Title: CHLRE_02g118300v5 (RNA helicase) in Chlamydomonas reinhardtii

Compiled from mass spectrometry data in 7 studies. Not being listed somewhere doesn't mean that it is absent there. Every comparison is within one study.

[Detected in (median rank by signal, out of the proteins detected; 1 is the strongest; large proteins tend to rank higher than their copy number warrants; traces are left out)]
• cultured cells | rank 1900 of 4400 (6 studies, 1600 to 3000)

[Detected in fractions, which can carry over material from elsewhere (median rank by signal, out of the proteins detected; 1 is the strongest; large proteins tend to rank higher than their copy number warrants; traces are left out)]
• cultured cells, nucleus | rank 25 of 460 (1 study)

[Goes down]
• very low CO2 (24 h) vs high CO2, in wild type — Chlamydomonas reinhardtii CC-4349 cells grown photoautotrophically — 2.4× (n=6)
• very low CO2 (24 h) vs high CO2, in CP12 deletion mutant — Chlamydomonas reinhardtii CC-4349 cells grown photoautotrophically — 2.1× (n=6)